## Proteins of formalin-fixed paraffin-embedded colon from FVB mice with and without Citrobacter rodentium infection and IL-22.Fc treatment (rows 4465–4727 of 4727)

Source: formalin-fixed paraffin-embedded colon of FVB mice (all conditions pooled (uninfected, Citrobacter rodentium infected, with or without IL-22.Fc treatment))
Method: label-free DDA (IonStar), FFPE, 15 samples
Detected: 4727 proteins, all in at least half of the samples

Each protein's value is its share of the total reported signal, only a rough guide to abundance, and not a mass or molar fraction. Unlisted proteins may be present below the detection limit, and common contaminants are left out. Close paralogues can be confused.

Commd5 – COMM domain-containing protein 5: 2.6 ppm
Pkp4 – Plakophilin-4: 2.5 ppm
Abl2 – Tyrosine-protein kinase ABL2: 2.5 ppm
Rap2a – Ras-related protein Rap-2a: 2.5 ppm
Alg11 – GDP-Man:Man(3)GlcNAc(2)-PP-Dol alpha-1,2-mannosyltransferase: 2.5 ppm
Cyp3a13 – Cytochrome P450 3A13: 2.5 ppm
Gtf2e2 – General transcription factor IIE subunit 2: 2.5 ppm
Slc4a1 – Band 3 anion transport protein: 2.5 ppm
Slu7 – Pre-mRNA-splicing factor SLU7: 2.5 ppm
Yap1 – Transcriptional coactivator YAP1: 2.5 ppm
Dohh – Deoxyhypusine hydroxylase: 2.5 ppm
Dhx58 – ATP-dependent RNA helicase DHX58: 2.5 ppm
Oxnad1 – Oxidoreductase NAD-binding domain-containing protein 1: 2.5 ppm
Mapk8ip3 – C-Jun-amino-terminal kinase-interacting protein 3: 2.5 ppm
Cebpz – CCAAT/enhancer-binding protein zeta: 2.5 ppm
Pbdc1 – Protein PBDC1: 2.5 ppm
Dusp23 – Dual specificity protein phosphatase 23: 2.5 ppm
Hmg20a – High mobility group protein 20A: 2.5 ppm
Cyp2c40 – Cytochrome P450 2C40: 2.5 ppm
Ehmt2 – Histone-lysine N-methyltransferase EHMT2: 2.5 ppm
Pex26 – Peroxisome assembly protein 26: 2.4 ppm
Pomp – Proteasome maturation protein: 2.4 ppm
Kat5 – Histone acetyltransferase KAT5: 2.4 ppm
Syt1 – Synaptotagmin-1: 2.4 ppm
Olfm4 – Olfactomedin-4: 2.4 ppm
Eif4e2 – Eukaryotic translation initiation factor 4E type 2: 2.4 ppm
C2cd5 – C2 domain-containing protein 5: 2.4 ppm
Slc12a9 – Solute carrier family 12 member 9: 2.4 ppm
Sephs2 – Selenide, water dikinase 2: 2.4 ppm
Cdhr5 – Cadherin-related family member 5: 2.4 ppm
Tom1l2 – TOM1-like protein 2: 2.4 ppm
Ttc7a – Tetratricopeptide repeat protein 7A: 2.4 ppm
Pbld1 – Phenazine biosynthesis-like domain-containing protein 1: 2.4 ppm
Myd88 – Myeloid differentiation primary response protein MyD88: 2.4 ppm
Osbpl10 – Oxysterol-binding protein-related protein 10: 2.4 ppm
Cyth4 – Cytohesin-4: 2.4 ppm
Ppfibp1 – Liprin-beta-1: 2.4 ppm
Dnaaf5 – Dynein axonemal assembly factor 5: 2.4 ppm
Tbc1d2 – TBC1 domain family member 2A: 2.4 ppm
Ears2 – Nondiscriminating glutamyl-tRNA synthetase EARS2, mitochondrial: 2.4 ppm
Hpca – Neuron-specific calcium-binding protein hippocalcin: 2.4 ppm
Pex5 – Peroxisomal targeting signal 1 receptor: 2.4 ppm
Noxa1 – NADPH oxidase activator 1: 2.4 ppm
Itga8 – Integrin alpha-8: 2.4 ppm
Vwa1 – von Willebrand factor A domain-containing protein 1: 2.4 ppm
Rnf31 – E3 ubiquitin-protein ligase RNF31: 2.4 ppm
Ppfia2 – Liprin-alpha-2: 2.4 ppm
Plek2 – Pleckstrin-2: 2.3 ppm
Nt5dc1 – 5'-nucleotidase domain-containing protein 1: 2.3 ppm
Ints14 – Integrator complex subunit 14: 2.3 ppm
Naip7 – Baculoviral IAP repeat-containing protein 1g: 2.3 ppm
Rnf20 – E3 ubiquitin-protein ligase BRE1A: 2.3 ppm
Pola2 – DNA polymerase alpha subunit B: 2.3 ppm
Prkdc – DNA-dependent protein kinase catalytic subunit: 2.3 ppm
Il16 – Pro-interleukin-16: 2.3 ppm
Nsmce3 – Non-structural maintenance of chromosomes element 3 homolog: 2.3 ppm
Map4k5 – Mitogen-activated protein kinase kinase kinase kinase 5: 2.3 ppm
Gnb5 – Guanine nucleotide-binding protein subunit beta-5: 2.3 ppm
Obscn – Obscurin: 2.3 ppm
Slc25a51 – Mitochondrial nicotinamide adenine dinucleotide transporter SLC25A51: 2.3 ppm
Iah1 – Isoamyl acetate-hydrolyzing esterase 1 homolog: 2.3 ppm
Cpeb4 – Cytoplasmic polyadenylation element-binding protein 4: 2.3 ppm
Pgap1 – GPI inositol-deacylase: 2.3 ppm
Nol12 – Nucleolar protein 12: 2.3 ppm
Erlec1 – Endoplasmic reticulum lectin 1: 2.3 ppm
Pald1 – Paladin: 2.2 ppm
Man1a1 – Mannosyl-oligosaccharide 1,2-alpha-mannosidase IA: 2.2 ppm
Azgp1 – Zinc-alpha-2-glycoprotein: 2.2 ppm
Mep1b – Meprin A subunit beta: 2.2 ppm
Mfn2 – Mitofusin-2: 2.2 ppm
Chd6 – Chromodomain-helicase-DNA-binding protein 6: 2.2 ppm
Gnpat – Dihydroxyacetone phosphate acyltransferase: 2.2 ppm
Xpc – DNA repair protein complementing XP-C cells homolog: 2.2 ppm
Naalad2 – N-acetylated-alpha-linked acidic dipeptidase 2: 2.2 ppm
Abhd6 – Monoacylglycerol lipase ABHD6: 2.2 ppm
Yy1 – Transcriptional repressor protein YY1: 2.2 ppm
Eif2d – Eukaryotic translation initiation factor 2D: 2.2 ppm
Bod1l – Biorientation of chromosomes in cell division protein 1-like 1: 2.2 ppm
Snx33 – Sorting nexin-33: 2.2 ppm
Tmx4 – Thioredoxin-related transmembrane protein 4: 2.2 ppm
Rxra – Retinoic acid receptor RXR-alpha: 2.2 ppm
Knstrn – Small kinetochore-associated protein: 2.2 ppm
Papln – Papilin: 2.2 ppm
Cwh43 – PGAP2-interacting protein: 2.2 ppm
IntS13 – Integrator complex subunit 13: 2.1 ppm
Apbb1ip – Amyloid beta A4 precursor protein-binding family B member 1-interacting protein: 2.1 ppm
Chaf1a – Chromatin assembly factor 1 subunit A: 2.1 ppm
Cyp2f2 – Cytochrome P450 2F2: 2.1 ppm
Galnt6 – Polypeptide N-acetylgalactosaminyltransferase 6: 2.1 ppm
Pclaf – PCNA-associated factor: 2.1 ppm
Aasdhppt – L-aminoadipate-semialdehyde dehydrogenase-phosphopantetheinyl transferase: 2.1 ppm
Ctu2 – Cytoplasmic tRNA 2-thiolation protein 2: 2.1 ppm
Map7d2 – MAP7 domain-containing protein 2: 2.1 ppm
Mrpl34 – Large ribosomal subunit protein bL34m: 2.1 ppm
Saal1 – Protein SAAL1: 2.1 ppm
Nrbp2 – Nuclear receptor-binding protein 2: 2.1 ppm
Arfgef3 – Brefeldin A-inhibited guanine nucleotide-exchange protein 3: 2.1 ppm
Sipa1l1 – Signal-induced proliferation-associated 1-like protein 1: 2.1 ppm
Them6 – Protein THEM6: 2.1 ppm
Srbd1 – S1 RNA-binding domain-containing protein 1: 2.1 ppm
Tbk1 – Serine/threonine-protein kinase TBK1: 2.1 ppm
Heatr5a – HEAT repeat-containing protein 5A: 2 ppm
Mrpl32 – Large ribosomal subunit protein bL32m: 2 ppm
Get4 – Golgi to ER traffic protein 4 homolog: 2 ppm
Cmss1 – Protein CMSS1: 2 ppm
Spats2l – SPATS2-like protein: 2 ppm
Heatr3 – HEAT repeat-containing protein 3: 2 ppm
Nr3c1 – Glucocorticoid receptor: 2 ppm
Cdc20 – Cell division cycle protein 20 homolog: 2 ppm
Thg1l – Probable tRNA(His) guanylyltransferase: 2 ppm
Snrpe – Small nuclear ribonucleoprotein E: 2 ppm
Abcc1 – Multidrug resistance-associated protein 1: 2 ppm
Nfkbib – NF-kappa-B inhibitor beta: 2 ppm
Sult2b1 – Sulfotransferase 2B1: 2 ppm
Spats2 – Spermatogenesis-associated serine-rich protein 2: 2 ppm
Washc2 – WASH complex subunit 2: 2 ppm
Slc2a1 – Solute carrier family 2, facilitated glucose transporter member 1: 2 ppm
Tmlhe – Trimethyllysine dioxygenase, mitochondrial: 2 ppm
Ano6 – Anoctamin-6: 2 ppm
Rpap1 – RNA polymerase II-associated protein 1: 2 ppm
Chp2 – Calcineurin B homologous protein 2: 1.9 ppm
Ahr – Aryl hydrocarbon receptor: 1.9 ppm
Hpgd – 15-hydroxyprostaglandin dehydrogenase [NAD(+)]: 1.9 ppm
Myot – Myotilin: 1.9 ppm
Duoxa2 – Dual oxidase maturation factor 2: 1.9 ppm
Pold3 – DNA polymerase delta subunit 3: 1.9 ppm
Exoc6b – Exocyst complex component 6B: 1.9 ppm
Pecam1 – Platelet endothelial cell adhesion molecule: 1.9 ppm
Rif1 – Telomere-associated protein RIF1: 1.9 ppm
Abcb10 – ATP-binding cassette sub-family B member 10, mitochondrial: 1.9 ppm
Slc67a1 – Solute carrier family 22 member 18: 1.9 ppm
Htra1 – Serine protease HTRA1: 1.9 ppm
Ncf1 – Neutrophil cytosol factor 1: 1.9 ppm
Mpeg1 – Macrophage-expressed gene 1 protein: 1.9 ppm
Krtcap3 – Keratinocyte-associated protein 3: 1.9 ppm
Fmo1 – Flavin-containing monooxygenase 1: 1.9 ppm
Phip – PH-interacting protein: 1.8 ppm
Terf2 – Telomeric repeat-binding factor 2: 1.8 ppm
Eif4enif1 – Eukaryotic translation initiation factor 4E transporter: 1.8 ppm
Ndor1 – NADPH-dependent diflavin oxidoreductase 1: 1.8 ppm
Ralgapa2 – Ral GTPase-activating protein subunit alpha-2: 1.8 ppm
Rxrb – Retinoic acid receptor RXR-beta: 1.8 ppm
Gxylt1 – Glucoside xylosyltransferase 1: 1.8 ppm
Zfp36l2 – mRNA decay activator protein ZFP36L2: 1.8 ppm
Plcb1 – 1-phosphatidylinositol 4,5-bisphosphate phosphodiesterase beta-1: 1.8 ppm
Tomm22 – Mitochondrial import receptor subunit TOM22 homolog: 1.8 ppm
Map2k6 – Dual specificity mitogen-activated protein kinase kinase 6: 1.8 ppm
Cmc1 – COX assembly mitochondrial protein homolog: 1.8 ppm
Pltp – Phospholipid transfer protein: 1.8 ppm
Thbs3 – Thrombospondin-3: 1.8 ppm
S100a14 – Protein S100-A14: 1.8 ppm
Lonp2 – Lon protease homolog 2, peroxisomal: 1.7 ppm
Cda – Cytidine deaminase: 1.7 ppm
Ace – Angiotensin-converting enzyme: 1.7 ppm
Cep55 – Centrosomal protein of 55 kDa: 1.7 ppm
Ankle2 – Ankyrin repeat and LEM domain-containing protein 2: 1.7 ppm
Mospd2 – Motile sperm domain-containing protein 2: 1.7 ppm
Rnasel – 2-5A-dependent ribonuclease: 1.7 ppm
Tatdn3 – Putative deoxyribonuclease TATDN3: 1.7 ppm
Kbtbd11 – Kelch repeat and BTB domain-containing protein 11: 1.7 ppm
Ptprg – Receptor-type tyrosine-protein phosphatase gamma: 1.7 ppm
Dop1b – Protein DOP1B: 1.7 ppm
Casp2 – Caspase-2: 1.6 ppm
Prune1 – Exopolyphosphatase PRUNE1: 1.6 ppm
Carnmt1 – Carnosine N-methyltransferase: 1.6 ppm
Cip2a – Protein CIP2A: 1.6 ppm
Rnase1 – Ribonuclease pancreatic: 1.6 ppm
Cyp4f3 – Cytochrome P450 4F3: 1.6 ppm
Orc3 – Origin recognition complex subunit 3: 1.6 ppm
Ikbkg – NF-kappa-B essential modulator: 1.6 ppm
Smpdl3b – Acid sphingomyelinase-like phosphodiesterase 3b: 1.6 ppm
Impact – Protein IMPACT: 1.6 ppm
Arglu1 – Arginine and glutamate-rich protein 1: 1.6 ppm
Eml3 – Echinoderm microtubule-associated protein-like 3: 1.6 ppm
Slc16a3 – Monocarboxylate transporter 4: 1.6 ppm
Clps – Colipase: 1.6 ppm
Tmprss2 – Transmembrane protease serine 2: 1.6 ppm
Uri1 – Unconventional prefoldin RPB5 interactor: 1.6 ppm
Gpam – Glycerol-3-phosphate acyltransferase 1, mitochondrial: 1.6 ppm
Ptx3 – Pentraxin-related protein PTX3: 1.6 ppm
Rabggtb – Geranylgeranyl transferase type-2 subunit beta: 1.5 ppm
Stx16 – Syntaxin-16: 1.5 ppm
Parg – Poly(ADP-ribose) glycohydrolase: 1.5 ppm
Phax – Phosphorylated adapter RNA export protein: 1.5 ppm
Klhl9 – Kelch-like protein 9: 1.5 ppm
Wwp2 – NEDD4-like E3 ubiquitin-protein ligase WWP2: 1.5 ppm
Trrap – Transformation/transcription domain-associated protein: 1.5 ppm
Repin1 – DNA-binding protein REPIN1: 1.5 ppm
Inmt – Indolethylamine N-methyltransferase: 1.5 ppm
Capn7 – Calpain-7: 1.5 ppm
Ccdc88a – Girdin: 1.5 ppm
Map2k7 – Dual specificity mitogen-activated protein kinase kinase 7: 1.5 ppm
Ttc39b – Tetratricopeptide repeat protein 39B: 1.5 ppm
Sytl2 – Synaptotagmin-like protein 2: 1.5 ppm
Six6os1 – Protein SIX6OS1: 1.5 ppm
Nck2 – Cytoplasmic protein NCK2: 1.5 ppm
Mphosph10 – U3 small nucleolar ribonucleoprotein protein MPP10: 1.5 ppm
Uevld – Ubiquitin-conjugating enzyme E2 variant 3: 1.5 ppm
Map7d1 – MAP7 domain-containing protein 1: 1.5 ppm
Ppp1r10 – Serine/threonine-protein phosphatase 1 regulatory subunit 10: 1.4 ppm
Dock2 – Dedicator of cytokinesis protein 2: 1.4 ppm
Abhd5 – 1-acylglycerol-3-phosphate O-acyltransferase ABHD5: 1.4 ppm
Ube2s – Ubiquitin-conjugating enzyme E2 S: 1.4 ppm
Pard3b – Partitioning defective 3 homolog B: 1.4 ppm
Serpine2 – Glia-derived nexin: 1.4 ppm
Tfb1m – Dimethyladenosine transferase 1, mitochondrial: 1.4 ppm
Avil – Advillin: 1.4 ppm
Zbtb7b – Zinc finger and BTB domain-containing protein 7B: 1.4 ppm
Gas1 – Growth arrest-specific protein 1: 1.3 ppm
Fyb1 – FYN-binding protein 1: 1.3 ppm
Ascc1 – Activating signal cointegrator 1 complex subunit 1: 1.3 ppm
Heatr5b – HEAT repeat-containing protein 5B: 1.3 ppm
Virma – Protein virilizer homolog: 1.3 ppm
Glod5 – Glyoxalase domain-containing protein 5: 1.3 ppm
Rprd2 – Regulation of nuclear pre-mRNA domain-containing protein 2: 1.3 ppm
Osbpl11 – Oxysterol-binding protein-related protein 11: 1.3 ppm
Fhip2a – FHF complex subunit HOOK interacting protein 2A: 1.3 ppm
Llgl1 – Lethal(2) giant larvae protein homolog 1: 1.3 ppm
Pdia2 – Protein disulfide-isomerase A2: 1.3 ppm
Clic5 – Chloride intracellular channel protein 5: 1.3 ppm
Flad1 – FAD synthase: 1.3 ppm
Chga – Chromogranin-A: 1.2 ppm
Phrf1 – PHD and RING finger domain-containing protein 1: 1.2 ppm
Hax1 – HCLS1-associated protein X-1: 1.2 ppm
Armc8 – Armadillo repeat-containing protein 8: 1.2 ppm
Arhgap35 – Rho GTPase-activating protein 35: 1.2 ppm
Ptpra – Receptor-type tyrosine-protein phosphatase alpha: 1.2 ppm
Afg2a – ATPase family gene 2 protein homolog A: 1.2 ppm
Liph – Lipase member H: 1.2 ppm
Fibp – Acidic fibroblast growth factor intracellular-binding protein: 1.2 ppm
Serpinb1c – Leukocyte elastase inhibitor C: 1.2 ppm
Sts – Steryl-sulfatase: 1.2 ppm
Rem1 – GTP-binding protein REM 1: 1.1 ppm
Dido1 – Death-inducer obliterator 1: 1.1 ppm
Dennd2b – DENN domain-containing protein 2B: 1.1 ppm
Ints6 – Integrator complex subunit 6: 1.1 ppm
Rabgap1 – Rab GTPase-activating protein 1: 1.1 ppm
Gal3st2 – Galactose-3-O-sulfotransferase 2: 1.1 ppm
Mau2 – MAU2 chromatid cohesion factor homolog: 1.1 ppm
Rasa3 – Ras GTPase-activating protein 3: 1.1 ppm
Abcb6 – ATP-binding cassette sub-family B member 6: 1 ppm
Pcsk1 – Neuroendocrine convertase 1: 1 ppm
Itpkc – Inositol-trisphosphate 3-kinase C: 0.99 ppm
Fbxo4 – F-box only protein 4: 0.95 ppm
Ptpn3 – Tyrosine-protein phosphatase non-receptor type 3: 0.94 ppm
Otulin – Ubiquitin thioesterase otulin: 0.89 ppm
Tk1 – Thymidine kinase, cytosolic: 0.89 ppm
Trappc6a – Trafficking protein particle complex subunit 6A: 0.88 ppm
Arhgef17 – Rho guanine nucleotide exchange factor 17: 0.81 ppm
Map3k5 – Mitogen-activated protein kinase kinase kinase 5: 0.76 ppm
Vwf – von Willebrand factor: 0.73 ppm
Fstl1 – Follistatin-related protein 1: 0.72 ppm
B3galt6 – Beta-1,3-galactosyltransferase 6: 0.68 ppm
Chuk – Inhibitor of nuclear factor kappa-B kinase subunit alpha: 0.66 ppm
Casp12 – Caspase-12: 0.63 ppm
Ring1 – E3 ubiquitin-protein ligase RING1: 0.62 ppm
Ganc – Neutral alpha-glucosidase C: 0.62 ppm
Csf1r – Macrophage colony-stimulating factor 1 receptor: 0.6 ppm
Slc37a2 – Glucose-6-phosphate exchanger SLC37A2: 0.47 ppm
Reg1 – Lithostathine-1: 0.37 ppm
Znf652 – Zinc finger protein 652: 0.25 ppm
Scg2 – Secretogranin-2: 0.18 ppm
Atp10d – Phospholipid-transporting ATPase VD: 0.074 ppm